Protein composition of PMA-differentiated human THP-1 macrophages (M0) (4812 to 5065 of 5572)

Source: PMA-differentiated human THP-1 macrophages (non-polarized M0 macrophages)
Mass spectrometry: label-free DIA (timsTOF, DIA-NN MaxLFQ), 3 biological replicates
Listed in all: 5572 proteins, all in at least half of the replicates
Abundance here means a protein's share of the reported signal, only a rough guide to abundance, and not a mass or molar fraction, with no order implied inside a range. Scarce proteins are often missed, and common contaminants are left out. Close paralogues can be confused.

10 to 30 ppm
Gene	Accession
ABHD13	Q7L211
ARIH2	O95376
ATP13A3	Q9H7F0
ATP2C1	P98194
BAZ1A	Q9NRL2
BLTP2	Q14667
BRAP	Q7Z569
CCND3	P30281
CHSY1	Q86X52
DHX57	Q6P158
DIMT1	Q9UNQ2
DIS3L2	Q8IYB7
DOHH	Q9BU89
EIF4EBP1	Q13541
FBXO30	Q8TB52
FYB1	O15117
GSKIP	Q9P0R6
HIRA	P54198
MTFP1	Q9UDX5
NCOA3	Q9Y6Q9
NUBP2	Q9Y5Y2
OSBPL2	Q9H1P3
PARP14	Q460N5
PHLDB1	Q86UU1
PIGX	Q8TBF5
PIP5K1A	Q99755
PLD1	Q13393
PLPP6	Q8IY26
POLB	P06746
PSEN2	P49810
PUM2	Q8TB72
RAPGEF1	Q13905
RASA2	Q15283
RBM15B	Q8NDT2
RGS10	O43665
RNF31	Q96EP0
SELENOK	Q9Y6D0
SMG7	Q92540
SRA1	Q9HD15
STX11	O75558
SYNM	O15061
TASOR	Q9UK61
TDP1	Q9NUW8
TOR2A	Q5JU69
TRERF1	Q96PN7
TRIM24	O15164
TRIM4	Q9C037
VLDLR	P98155

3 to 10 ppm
Gene	Accession
ACTR6	Q9GZN1
ACTR8	Q9H981
ADCY7	P51828
AFG2B	Q9BVQ7
AIDA	Q96BJ3
ALKBH5	Q6P6C2
ANAPC10	Q9UM13
ANKS1A	Q92625
ANXA8	P13928
AP3M2	P53677
APOBEC3G	Q9HC16
ARID4B	Q4LE39
ARSD	P51689
ATP11B	Q9Y2G3
BAG5	Q9UL15
BCL2L11	O43521
BDH2	Q9BUT1
BOD1L1	Q8NFC6
BRD7	Q9NPI1
C1GALT1	Q9NS00
C1orf122	Q6ZSJ8
C3orf38	Q5JPI3
CACTIN	Q8WUQ7
CARD8	Q9Y2G2
CASS4	Q9NQ75
CCDC137	Q6PK04
CCDC59	Q9P031
CCNT1	O60563
CCNY	Q8ND76
CD180	Q99467
CD82	P27701
CENPV	Q7Z7K6
CERS6	Q6ZMG9
CHCHD6	Q9BRQ6
CHCHD7	Q9BUK0
CHD8	Q9HCK8
CILP	O75339
CMSS1	Q9BQ75
CNNM3	Q8NE01
CNOT6L	Q96LI5
COL4A1	P02462
CRYBB1	P53674
CTDSP1	Q9GZU7
CTU2	Q2VPK5
DAG1	Q14118
DHRSX	Q8N5I4
DHX33	Q9H6R0
DICER1	Q9UPY3
DNAJB2	P25686
DNAJC21	Q5F1R6
DNM1	Q05193
DTNBP1	Q96EV8
DTWD2	Q8NBA8
ELP4	Q96EB1
ENGASE	Q8NFI3
EZH2	Q15910
FADD	Q13158
FAM8A1	Q9UBU6
FASTKD2	Q9NYY8
FGD4	Q96M96
FHL1	Q13642
FIBP	O43427
FLI1	Q01543
FPGT	O14772
GAS7	O60861
GDPGP1	Q6ZNW5
GOSR2	O14653
GPN3	Q9UHW5
GTPBP2	Q9BX10
HAUS3	Q68CZ6
HDHD3	Q9BSH5
HSPA4L	O95757
IDS	P22304
IFIH1	Q9BYX4
IGF2	P01344
IL10RB	Q08334
IMPACT	Q9P2X3
INTS6	Q9UL03
IPO8	O15397
KAT7	O95251
KDM4A	O75164
KIF13B	Q9NQT8
KLC2	Q9H0B6
KNTC1	P50748
LATS1	O95835
LPGAT1	Q92604
LPL	P06858
LRBA	P50851
LRRC8D	Q7L1W4
LRRFIP2	Q9Y608
LRWD1	Q9UFC0
LTN1	O94822
MAP1B	P46821
MAP4K2	Q12851
MAU2	Q9Y6X3
MED8	Q96G25
MINDY1	Q8N5J2
MINDY2	Q8NBR6
MTHFSD	Q2M296
MTSS1	O43312
MTX3	Q5HYI7
MZT1	Q08AG7
NCK2	O43639
NCOA6	Q14686
NEDD1	Q8NHV4
NFKBIB	Q15653
NME7	Q9Y5B8
NMNAT3	Q96T66
NOA1	Q8NC60
NOL9	Q5SY16
NRDE2	Q9H7Z3
NSMCE3	Q96MG7
NT5DC1	Q5TFE4
NTAN1	Q96AB6
NTMT1	Q9BV86
NUB1	Q9Y5A7
OAS2	P29728
ORC3	Q9UBD5
OTUD7B	Q6GQQ9
PARP9	Q8IXQ6
PCNT	O95613
PGS1	Q32NB8
PIGO	Q8TEQ8
PIK3C2A	O00443
PIK3CG	P48736
PKN2	Q16513
PLEKHF2	Q9H8W4
POLR3B	Q9NW08
POMGNT1	Q8WZA1
POSTN	Q15063
PSTPIP2	Q9H939
PTGFRN	Q9P2B2
QSOX1	O00391
RABGEF1	Q9UJ41
RAI14	Q9P0K7
RASAL2	Q9UJF2
RCBTB2	O95199
RFC1	P35251
RGPD3	A6NKT7
RILPL2	Q969X0
RIPK2	O43353
RNF126	Q9BV68
RNF13	O43567
RNFT1	Q5M7Z0
RPP40	O75818
RPS19BP1	Q86WX3
RPS6KB1	P23443
RXRA	P19793
SAMSN1	Q9NSI8
SATB1	Q01826
SCRN2	Q96FV2
SGF29	Q96ES7
SHPK	Q9UHJ6
SIKE1	Q9BRV8
SLAMF8	Q9P0V8
SLC11A1	P49279
SLC25A32	Q9H2D1
SLC25A40	Q8TBP6
SLC38A2	Q96QD8
SLC38A9	Q8NBW4
SLC39A7	Q92504
SLC44A1	Q8WWI5
SLC7A1	P30825
SMARCAD1	Q9H4L7
SPATA20	Q8TB22
SQLE	Q14534
STXBP5	Q5T5C0
SUPT7L	O94864
SYF2	O95926
TAF10	Q12962
TAF6L	Q9Y6J9
TBCEL	Q5QJ74
TFB1M	Q8WVM0
TIMM10B	Q9Y5J6
TMEM115	Q12893
TMEM164	Q5U3C3
TMEM62	Q0P6H9
TRAPPC2/TRAPPC2B	P0DI81
TREM2	Q9NZC2
TRIM14	Q14142
TRMT61A	Q96FX7
TTC33	Q6PID6
TUBB3	Q13509
TWSG1	Q9GZX9
UBAC1	Q9BSL1
UBAP2	Q5T6F2
UBE2F	Q969M7
UBR2	Q8IWV8
UHRF2	Q96PU4
USE1	Q9NZ43
USP16	Q9Y5T5
USP48	Q86UV5
UTP11	Q9Y3A2
UTP6	Q9NYH9
UVRAG	Q9P2Y5
VPS37C	A5D8V6
VRK2	Q86Y07
WASHC3	Q9Y3C0
WDFY2	Q96P53
ZDHHC5	Q9C0B5
ZFYVE16	Q7Z3T8
ZHX2	Q9Y6X8
ZNF384	Q8TF68
ZNF385A	Q96PM9
ZNF592	Q92610
ZNF787	Q6DD87